== Phenylalanine-specific permease (pheP) in Escherichia coli ==

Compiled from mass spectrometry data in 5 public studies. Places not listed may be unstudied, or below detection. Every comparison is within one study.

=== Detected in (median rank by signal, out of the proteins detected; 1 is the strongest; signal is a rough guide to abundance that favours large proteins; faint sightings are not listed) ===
cultured cells [#1700 of 2600 (3 studies, 1200 to 1800)]

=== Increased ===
90 min outgrowth vs stationary phase (0 min), in Escherichia coli K-12 cells growing in LB: quantified only in 90 min (n=2)

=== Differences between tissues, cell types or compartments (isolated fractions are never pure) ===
Tris/SDS-soluble fraction vs Tris-soluble fraction, in Escherichia coli K-12 MG1655 cells grown in LB to early stationary phase: quantified only in SDS-soluble (n=3)